## waplb – Wings apart-like protein homolog in Danio rerio

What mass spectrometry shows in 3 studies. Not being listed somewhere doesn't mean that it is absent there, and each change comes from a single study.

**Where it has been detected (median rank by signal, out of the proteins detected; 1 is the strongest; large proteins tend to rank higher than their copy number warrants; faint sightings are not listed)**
embryo	no. 4000 of 7700 (1 study)
larva	no. 3900 of 6000 (1 study)
PAC2 cells	no. 4100 of 6400 (1 study)